Serum proteins in human pancreatic ductal adenocarcinoma compared with healthy controls (discovery cohort)

Serum from patients with pancreatic ductal adenocarcinoma, a cancer usually diagnosed too late for surgery, was compared with serum from healthy adults to find candidate blood markers for early detection. Undepleted serum was digested and measured by data-independent acquisition mass spectrometry with label-free quantification.

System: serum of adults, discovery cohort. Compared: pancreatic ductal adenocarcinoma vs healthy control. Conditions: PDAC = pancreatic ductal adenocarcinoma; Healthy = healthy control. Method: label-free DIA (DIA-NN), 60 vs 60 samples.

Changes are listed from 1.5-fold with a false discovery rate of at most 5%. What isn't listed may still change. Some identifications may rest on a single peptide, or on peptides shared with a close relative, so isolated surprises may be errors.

Of 247 proteins compared, 6 were higher and 1 lower in “PDAC” than in “Healthy”.

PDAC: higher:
- ANPEP – Aminopeptidase N	3.1x, 28/30 agree
- PIGR – Polymeric immunoglobulin receptor	2.9x, 40/45 agree
- VWF – von Willebrand factor	2.2x, 60/60 agree
- SAA1 – Serum amyloid A-1 protein	2x, 47/60 agree
- CRP – C-reactive protein	1.8x, 40/54 agree
- THBS1 – Thrombospondin-1	1.7x, 50/60 agree

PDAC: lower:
- CRTAC1 – Cartilage acidic protein 1	1.5x, 26/29 agree

The proteins higher in patient serum include the acute-phase reactants serum amyloid A-1 and C-reactive protein, alongside von Willebrand factor and thrombospondin-1, which point to systemic inflammation and endothelial or platelet activation. Aminopeptidase N and the polymeric immunoglobulin receptor are epithelial membrane proteins whose shed forms may reflect the tumour. Inflammatory markers like these also rise in other illnesses, so they are not specific to pancreatic cancer on their own.